Protein content of the rat hippocampus after saline perfusion (rows 1–261 of 3142)

Adult rats were kept under general anesthesia or ICU-style sedation with one of four drugs, or served as controls. The intravenous agents were midazolam, a benzodiazepine that enhances GABA-A receptors, and dexmedetomidine, an alpha-2 adrenergic agonist; the inhaled agents were isoflurane and desflurane. The animals were then perfused with saline to wash out blood, and the right hippocampus was dissected and extracted with deoxycholate. This page pools control and anesthetic-treated animals to describe the tissue as a whole.

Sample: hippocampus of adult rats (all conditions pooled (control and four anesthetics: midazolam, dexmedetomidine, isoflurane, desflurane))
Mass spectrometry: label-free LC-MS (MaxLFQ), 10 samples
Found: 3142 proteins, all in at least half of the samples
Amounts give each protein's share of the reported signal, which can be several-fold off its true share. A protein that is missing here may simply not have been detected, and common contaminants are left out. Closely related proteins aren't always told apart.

Tubb4b (Tubulin beta-4B chain) [Q6P9T8] — 4.6%
Tuba1b (Tubulin alpha-1B chain) [Q6P9V9] — 3.6%
Plp1 (Myelin proteolipid protein) [P60203] — 3.4%
Mbp (Myelin basic protein) [P02688] — 3.1%
Actg1 (Actin, cytoplasmic 2) [P63259] — 2.7%
Gapdh (Glyceraldehyde-3-phosphate dehydrogenase) [P04797] — 1.6%
Atp1a2 (Sodium/potassium-transporting ATPase subunit alpha-2) [P06686] — 1.5%
Cnp (2',3'-cyclic-nucleotide 3'-phosphodiesterase) [P13233] — 1.5%
Dpysl2 (Dihydropyrimidinase-related protein 2) [P47942] — 1.3%
Ckb (Creatine kinase B-type) [P07335] — 1.3%
Atp5f1b (ATP synthase F(1) complex catalytic subunit beta, mitochondrial) [P10719] — 1.3%
Atp1a3 (Sodium/potassium-transporting ATPase subunit alpha-3) [P06687] — 1.3%
Atp5f1a (ATP synthase F(1) complex subunit alpha, mitochondrial) [P15999] — 1%
Sptan1 (Spectrin alpha chain, non-erythrocytic 1) [P16086] — 1%
Pkm (Pyruvate kinase PKM) [P11980] — 1%
Cltc (Clathrin heavy chain 1) [P11442] — 0.87%
Aldoa (Fructose-bisphosphate aldolase A) [P05065] — 0.81%
Hspa8 (Heat shock cognate 71 kDa protein) [P63018] — 0.75%
Sptbn1 (Spectrin beta chain) [G3V6S0] — 0.68%
Stxbp1 (Syntaxin-binding protein 1) [P61765] — 0.68%
Tubb3 (Tubulin beta-3 chain) [Q4QRB4] — 0.66%
Ywhaz (14-3-3 protein zeta/delta) [P63102] — 0.65%
Mdh2 (Malate dehydrogenase, mitochondrial) [P04636] — 0.65%
Tpi1 (Triosephosphate isomerase) [P48500] — 0.6%
Ywhae (14-3-3 protein epsilon) [P62260] — 0.6%
Tubb2a (Tubulin beta-2A chain) [P85108] — 0.56%
Nefm (Neurofilament medium polypeptide) [P12839] — 0.55%
Eno1 (Alpha-enolase) [P04764] — 0.55%
Eno2 (Gamma-enolase) [P07323] — 0.54%
Aco2 (Aconitate hydratase, mitochondrial) [Q9ER34] — 0.53%
Slc25a5 (ADP/ATP translocase 2) [Q09073] — 0.53%
Got2 (Aspartate aminotransferase, mitochondrial) [P00507] — 0.51%
Nefl (Neurofilament light polypeptide) [P19527] — 0.48%
Tubb5 (Tubulin beta-5 chain) [P69897] — 0.46%
Ina (Alpha-internexin) [P23565] — 0.45%
Mdh1 (Malate dehydrogenase, cytoplasmic) [O88989] — 0.42%
Pgk1 (Phosphoglycerate kinase 1) [P16617] — 0.42%
Atp1b1 (Sodium/potassium-transporting ATPase subunit beta-1) [P07340] — 0.41%
Ldhb (L-lactate dehydrogenase B chain) [P42123] — 0.4%
Pebp1 (Phosphatidylethanolamine-binding protein 1) [P31044] — 0.4%
Dnm1 (Dynamin-1) [P21575] — 0.4%
Gnao1 (Guanine nucleotide-binding protein G(o) subunit alpha) [P59215] — 0.39%
Nsf (Vesicle-fusing ATPase) [Q9QUL6] — 0.39%
Got1 (Aspartate aminotransferase, cytoplasmic) [P13221] — 0.38%
Syn1 (Synapsin-1) [P09951] — 0.37%
Ppia (Peptidyl-prolyl cis-trans isomerase A) [P10111] — 0.37%
Calm3/Calm2/Calm1 (Calmodulin-3) [P0DP31] — 0.37%
Uchl1 (Ubiquitin carboxyl-terminal hydrolase isozyme L1) [Q00981] — 0.37%
Gdi1 (Rab GDP dissociation inhibitor alpha) [P50398] — 0.36%
Dync1h1 (Cytoplasmic dynein 1 heavy chain 1) [M0R9X8] — 0.36%
Map2 (Microtubule-associated protein) [F1LNK0] — 0.34%
Crmp1 (Dihydropyrimidinase-related protein 1) [Q62950] — 0.32%
Tubb4a [B4F7C2] — 0.32%
Cs (Citrate synthase, mitochondrial) [Q8VHF5] — 0.32%
Hsp90ab1 (Heat shock protein HSP 90-beta) [P34058] — 0.32%
Eef1a1 (Elongation factor 1-alpha 1) [P62630] — 0.31%
Camk2b (Calcium/calmodulin-dependent protein kinase type II subunit beta) [P08413] — 0.3%
Gfap (Glial fibrillary acidic protein) [P47819] — 0.29%
Map1a (Microtubule-associated protein 1A) [P34926] — 0.29%
Slc1a2 (Excitatory amino acid transporter 2) [P31596] — 0.28%
Actc1 (Actin, alpha cardiac muscle 1) [P68035] — 0.28%
Hspd1 (60 kDa heat shock protein, mitochondrial) [P63039] — 0.28%
Ckmt1 (Creatine kinase U-type, mitochondrial) [P25809] — 0.28%
Aldoc (Fructose-bisphosphate aldolase C) [P09117] — 0.27%
Glul (Glutamine synthetase) [P09606] — 0.27%
Slc25a4 (ADP/ATP translocase 1) [Q05962] — 0.27%
Hk1 (Hexokinase-1) [P05708] — 0.26%
Pgam1 (Phosphoglycerate mutase 1) [P25113] — 0.26%
Atp6v1a (V-type proton ATPase catalytic subunit A) [D4A133] — 0.26%
S100b (Protein S100-B) [P04631] — 0.26%
Glud1 (Glutamate dehydrogenase 1, mitochondrial) [P10860] — 0.25%
Gpi (Glucose-6-phosphate isomerase) [Q6P6V0] — 0.25%
Ap2b1 (AP-2 complex subunit beta) [P62944] — 0.25%
Syn2 (Synapsin-2) [Q63537] — 0.25%
Nefh (Neurofilament heavy polypeptide) [P16884] — 0.24%
Tuba4a (Tubulin alpha-4A chain) [Q5XIF6] — 0.23%
Atp6v1b2 (V-type proton ATPase subunit B, brain isoform) [P62815] — 0.23%
Tuba1a/Tuba3a (Tubulin alpha-1A chain) [P68370] — 0.23%
Camk2a (Calcium/calmodulin-dependent protein kinase type II subunit alpha) [P11275] — 0.22%
Map1b (Microtubule-associated protein 1B) [P15205] — 0.22%
Hist1h2bl (Histone H2B type 1) [Q00715] — 0.21%
Hsp90aa1 (Heat shock protein HSP 90-alpha) [P82995] — 0.21%
Ca2 (Carbonic anhydrase 2) [P27139] — 0.2%
Cfl1 (Cofilin-1) [P45592] — 0.2%
Ldha (L-lactate dehydrogenase A chain) [P04642] — 0.2%
Ywhag (14-3-3 protein gamma) [P61983] — 0.19%
Prdx2 (Peroxiredoxin-2) [P35704] — 0.19%
Mog (Myelin-oligodendrocyte glycoprotein) [Q63345] — 0.19%
Atp1a1 (Sodium/potassium-transporting ATPase subunit alpha-1) [P06685] — 0.19%
Abat (4-aminobutyrate aminotransferase, mitochondrial) [P50554] — 0.18%
Ank2 (Ankyrin 2) [F1M9N9] — 0.18%
Vdac1 (Non-selective voltage-gated ion channel VDAC1) [Q9Z2L0] — 0.18%
Idh3a (Isocitrate dehydrogenase [NAD] subunit alpha, mitochondrial) [Q99NA5] — 0.18%
Syp (Synaptophysin) [P07825] — 0.17%
Syt1 (Synaptotagmin-1) [P21707] — 0.17%
Prdx6 (Peroxiredoxin-6) [O35244] — 0.17%
Gnb2 (Guanine nucleotide-binding protein G(I)/G(S)/G(T) subunit beta-2) [P54313] — 0.16%
Uqcrc1 (Cytochrome b-c1 complex subunit 1, mitochondrial) [Q68FY0] — 0.16%
Ncam1 (Neural cell adhesion molecule 1) [A0A0G2K0M8] — 0.16%
Sirt2 (NAD-dependent protein deacetylase) [A0A0G2JWM2] — 0.16%
Ndrg2 (Protein NDRG2) [Q8VBU2] — 0.16%
Slc25a3 (Solute carrier family 25 member 3) [P16036] — 0.16%
Snap91 (Synaptosome associated protein 91) [A0A0G2K0B6] — 0.16%
Vcp (Transitional endoplasmic reticulum ATPase) [P46462] — 0.15%
Cycs (Cytochrome c, somatic) [P62898] — 0.15%
Sptbn2 (Spectrin beta chain, non-erythrocytic 2) [Q9QWN8] — 0.15%
Slc25a12 (Electrogenic aspartate/glutamate antiporter SLC25A12, mitochondrial) [F1LX07] — 0.15%
Pfkm (ATP-dependent 6-phosphofructokinase, muscle type) [P47858] — 0.15%
Atp5po (ATP synthase peripheral stalk subunit OSCP, mitochondrial) [Q06647] — 0.15%
Mif (Macrophage migration inhibitory factor) [P30904] — 0.15%
Pdhb (Pyruvate dehydrogenase E1 component subunit beta, mitochondrial) [P49432] — 0.14%
Ap2a1 (AP-2 complex subunit alpha) [D3ZUY8] — 0.14%
Qdpr (Dihydropteridine reductase) [P11348] — 0.14%
Pygb (Glycogen phosphorylase, brain form) [P53534] — 0.14%
Ppp2r1a (Protein phosphatase 2 scaffold subunit A alpha) [Q5XI34] — 0.14%
Dlat (Dihydrolipoyllysine-residue acetyltransferase component of pyruvate dehydrogenase complex, mitochondrial) [P08461] — 0.14%
Map6 (Microtubule-associated protein 6) [Q63560] — 0.14%
Cntn1 (Contactin-1) [Q63198] — 0.14%
Cox4i1 (Cytochrome c oxidase subunit 4 isoform 1, mitochondrial) [P10888] — 0.14%
Prdx5 (Peroxiredoxin-5, mitochondrial) [Q9R063] — 0.14%
Snca (Alpha-synuclein) [P37377] — 0.13%
Tnr (Tenascin-R) [Q05546] — 0.13%
Uqcrc2 (Cytochrome b-c1 complex subunit 2, mitochondrial) [P32551] — 0.13%
Epb41l3 (Erythrocyte membrane protein band 4.1-like 3) [A0A0G2K1Q9] — 0.13%
Ndufs1 (NADH-ubiquinone oxidoreductase 75 kDa subunit, mitochondrial) [Q66HF1] — 0.13%
Atp5pd (ATP synthase peripheral stalk subunit d, mitochondrial) [P31399] — 0.13%
Stx1b (Syntaxin-1B) [P61265] — 0.13%
Basp1 (Brain acid soluble protein 1) [Q05175] — 0.13%
Dpysl5 (Dihydropyrimidinase-related protein 5) [Q9JHU0] — 0.13%
Cox5a (Cytochrome c oxidase subunit 5A, mitochondrial) [P11240] — 0.13%
Ppp3ca (Protein phosphatase 3 catalytic subunit alpha) [P63329] — 0.13%
Mt-co2 (Cytochrome c oxidase subunit 2) [P00406] — 0.13%
Pacsin1 (Protein kinase C and casein kinase substrate in neurons protein 1) [Q9Z0W5] — 0.12%
Tppp (Tubulin polymerization-promoting protein) [D3ZQL7] — 0.12%
Sncb (Beta-synuclein) [Q63754] — 0.12%
Hspa12a (Heat shock 70 kDa protein 12A) [D3ZC55] — 0.12%
Eef1a2 (Elongation factor 1-alpha 2) [P62632] — 0.12%
Sucla2 (Succinyl-CoA ligase subunit beta) [F1LM47] — 0.12%
Vsnl1 (Visinin-like protein 1) [P62762] — 0.11%
Pdha1 (Pyruvate dehydrogenase E1 component subunit alpha, somatic form, mitochondrial) [P26284] — 0.11%
Septin7 (Septin-7) [Q9WVC0] — 0.11%
H2ac18 (Histone H2A type 2-A) [P0CC09] — 0.11%
Atp2b2 (Plasma membrane calcium-transporting ATPase 2) [P11506] — 0.11%
Gnb1 (Guanine nucleotide-binding protein G(I)/G(S)/G(T) subunit beta-1) [P54311] — 0.11%
Mag (Myelin-associated glycoprotein) [P07722] — 0.11%
Rps27a (Ubiquitin-ribosomal protein eS31 fusion protein) [P62982] — 0.11%
Snap25 (Synaptosomal-associated protein 25) [P60881] — 0.11%
Gstm7 (Glutathione S-transferase Mu 7) [P08009] — 0.11%
Mapt (Microtubule-associated protein tau) [P19332] — 0.11%
Plec (Plectin) [P30427] — 0.11%
Ap2a2 (AP-2 complex subunit alpha-2) [P18484] — 0.11%
Dld (Dihydrolipoyl dehydrogenase, mitochondrial) [Q6P6R2] — 0.11%
Prdx1 (Peroxiredoxin-1) [Q63716] — 0.11%
Thy1 (Thy-1 membrane glycoprotein) [P01830] — 0.11%
Uba1 (Ubiquitin-like modifier-activating enzyme 1) [Q5U300] — 0.11%
Tkt (Transketolase) [P50137] — 0.11%
Idh3B (Isocitrate dehydrogenase [NAD] subunit beta, mitochondrial) [Q68FX0] — 0.11%
Sod2 (Superoxide dismutase [Mn], mitochondrial) [P07895] — 0.1%
Park7 (Parkinson disease protein 7 homolog) [O88767] — 0.1%
Nme1 (Nucleoside diphosphate kinase A) [Q05982] — 0.1%
Dnm1l (Dynamin-1-like protein) [O35303] — 0.1%
Psap (Prosaposin) [P10960] — 0.1%
Rtn1 (Reticulon-1) [Q64548] — 0.1%
Ogdh (2-oxoglutarate dehydrogenase complex component E1) [Q5XI78] — 0.1%
Gda (Guanine deaminase) [Q9WTT6] — 0.1%
Ncdn (Neurochondrin) [O35095] — 0.1%
Atp5f1c (ATP synthase F(1) complex subunit gamma, mitochondrial) [P35435] — 0.1%
P11517 (Hemoglobin subunit beta-2) — 0.099%
H4c2 (Histone H4) [P62804] — 0.099%
Pfkp (ATP-dependent 6-phosphofructokinase, platelet type) [P47860] — 0.098%
Hspa4 (Heat shock 70 kDa protein 4) [O88600] — 0.098%
Pygm (Glycogen phosphorylase, muscle form) [P09812] — 0.097%
Sh3gl2 (Endophilin-A1) [O35179] — 0.096%
Hba1 (Hemoglobin subunit alpha-1/2) [P01946] — 0.096%
Gstp1 (Glutathione S-transferase P) [P04906] — 0.096%
Ywhah (14-3-3 protein eta) [P68511] — 0.096%
Nfasc (Neurofascin) [P97685] — 0.095%
Hspa9 (Stress-70 protein, mitochondrial) [P48721] — 0.094%
Atp1b2 (Sodium/potassium-transporting ATPase subunit beta-2) [P13638] — 0.094%
Cand1 (Cullin-associated NEDD8-dissociated protein 1) [P97536] — 0.094%
Suclg1 (Succinate--CoA ligase [ADP/GDP-forming] subunit alpha, mitochondrial) [P13086] — 0.093%
Vdac2 (Non-selective voltage-gated ion channel VDAC2) [P81155] — 0.093%
Myh10 (Myosin-10) [Q9JLT0] — 0.093%
Fscn1 (Fascin) [P85845] — 0.093%
Bin1 (Myc box-dependent-interacting protein 1) [O08839] — 0.093%
Ap2m1 (AP-2 complex subunit mu) [P84092] — 0.091%
Npepps (Aminopeptidase) [F1M9V7] — 0.09%
Napb (Beta-soluble NSF attachment protein) [P85969] — 0.09%
Ywhaq (14-3-3 protein theta) [P68255] — 0.09%
Rab3a (Ras-related protein Rab-3A) [P63012] — 0.09%
Gdi2 (Rab GDP dissociation inhibitor beta) [P50399] — 0.089%
Rac1 (Ras-related C3 botulinum toxin substrate 1) [Q6RUV5] — 0.089%
Slc4a4 (Electrogenic sodium bicarbonate cotransporter 1) [Q9JI66] — 0.089%
Ywhab (14-3-3 protein beta/alpha) [P35213] — 0.088%
Fasn (Fatty acid synthase) [P12785] — 0.088%
Slc1a3 (Excitatory amino acid transporter 1) [P24942] — 0.087%
Cfl2 (Cofilin 2) [M0RC65] — 0.086%
Ndufv1 (NADH dehydrogenase [ubiquinone] flavoprotein 1, mitochondrial) [Q5XIH3] — 0.086%
Gls (Glutaminase kidney isoform, mitochondrial) [P13264] — 0.085%
Atp2a2 (Sarcoplasmic/endoplasmic reticulum calcium ATPase 2) [P11507] — 0.085%
Eef2 (Elongation factor 2) [P05197] — 0.085%
Vamp2 (Vesicle-associated membrane protein 2) [P63045] — 0.085%
Ndufa4 [B2RZD6] — 0.084%
Hint1 (Adenosine 5'-monophosphoramidase HINT1) [P62959] — 0.084%
Wdr1 (WD repeat-containing protein 1) [Q5RKI0] — 0.082%
Synj1 (Synaptojanin-1) [Q62910] — 0.081%
Fh (Fumarate hydratase, mitochondrial) [P14408] — 0.081%
Immt (MICOS complex subunit Mic60) [Q3KR86] — 0.081%
Sdha (Succinate dehydrogenase [ubiquinone] flavoprotein subunit, mitochondrial) [Q920L2] — 0.08%
Cyc1 (Cytochrome c-1) [D3ZFQ8] — 0.08%
Mapk1 (Mitogen-activated protein kinase 1) [P63086] — 0.08%
Rtn4 (Reticulon-4) [Q9JK11] — 0.079%
Add1 (Alpha-adducin) [D3ZZ99] — 0.079%
Tpm3 (Tropomyosin alpha-3 chain) [Q63610] — 0.077%
Atp6v1c1 (V-type proton ATPase subunit C 1) [Q5FVI6] — 0.077%
Pdia3 (Protein disulfide-isomerase A3) [P11598] — 0.077%
Amph (Amphiphysin) [O08838] — 0.077%
Uqcrfs1 (Cytochrome b-c1 complex subunit Rieske, mitochondrial) [P20788] — 0.074%
Ak1 (Adenylate kinase isoenzyme 1) [P39069] — 0.074%
Septin8 (Septin) [A0A0G2K7G7] — 0.073%
Septin5 (Septin-5) [Q9JJM9] — 0.073%
Stip1 (Stress-induced-phosphoprotein 1) [O35814] — 0.073%
Actn1 (Alpha-actinin-1) [Q9Z1P2] — 0.073%
Cox6b1 [D3ZD09] — 0.072%
Arhgdia (Rho GDP-dissociation inhibitor 1) [Q5XI73] — 0.072%
Cadps (Calcium-dependent secretion activator 1) [Q62717] — 0.072%
Tufm (Elongation factor Tu, mitochondrial) [P85834] — 0.072%
Dmxl2 (Dmx-like 2) [F1M3W5] — 0.071%
Dynll2 (Dynein light chain 2, cytoplasmic) [Q78P75] — 0.071%
Arf5 (ADP-ribosylation factor 5) [P84083] — 0.071%
Atp6v1e1 (V-type proton ATPase subunit E 1) [Q6PCU2] — 0.071%
Atp5pf (ATP synthase peripheral stalk subunit F6, mitochondrial) [P21571] — 0.071%
Gstm1 (Glutathione S-transferase Mu 1) [P04905] — 0.071%
Hnrnpa2b1 (Heterogeneous nuclear ribonucleoproteins A2/B1) [A7VJC2] — 0.071%
Calr (Calreticulin) [P18418] — 0.07%
Slc6a11 (Sodium- and chloride-dependent GABA transporter 3) [P31647] — 0.07%
Slc12a5 (Solute carrier family 12 member 5) [Q63633] — 0.069%
Atp5pb (ATP synthase peripheral stalk subunit b, mitochondrial) [P19511] — 0.068%
Acly (ATP-citrate synthase) [P16638] — 0.067%
Septin11 (Septin-11) [B3GNI6] — 0.067%
Dpysl3 (Dihydropyrimidinase-related protein 3) [Q62952] — 0.067%
Sv2a (Synaptic vesicle glycoprotein 2A) [Q02563] — 0.067%
Ppp3r1 (Calcineurin subunit B type 1) [P63100] — 0.066%
Bsn (Protein bassoon) [O88778] — 0.066%
Myo5a (Unconventional myosin-Va) [A0A0G2K9X3] — 0.066%
Vim (Vimentin) [P31000] — 0.066%
Hspa5 (Endoplasmic reticulum chaperone BiP) [P06761] — 0.066%
Slc25a11 (Mitochondrial 2-oxoglutarate/malate carrier protein) [P97700] — 0.065%
Gad2 (Glutamate decarboxylase 2) [Q05683] — 0.065%
Pgm3 (Phosphoacetylglucosamine mutase) [B2RYN0] — 0.065%
Idh3g (Isocitrate dehydrogenase [NAD] subunit gamma 1, mitochondrial) [P41565] — 0.065%
Canx (Calnexin) [P35565] — 0.065%
Hspa4l (Heat shock 70 kDa protein 4L) [F7F2F3] — 0.065%
Aldh5a1 (Succinate-semialdehyde dehydrogenase, mitochondrial) [P51650] — 0.064%
Atp6v1g2 (V-type proton ATPase subunit G) [Q8R2H0] — 0.064%
Sod1 (Superoxide dismutase [Cu-Zn]) [P07632] — 0.064%
H1f2 (H1.2 linker histone, cluster member) [A0A0G2K654] — 0.064%
Epb41l1 (Band 4.1-like protein 1) [Q9WTP0] — 0.064%
Bcan (Brevican core protein) [G3V8G4] — 0.064%
Hspe1 (10 kDa heat shock protein, mitochondrial) [P26772] — 0.064%
Phb1 (Prohibitin 1) [P67779] — 0.064%

Myelin proteins (PLP1, MBP, CNP) rank close to tubulin and actin at the top, which fits the myelinated fibre tracts that border and run through the hippocampus. Neurofilaments, alpha-internexin, synaptic proteins such as syntaxin-binding protein 1 and synapsin-1, and many glycolytic enzymes fill much of the rest of the top ranks.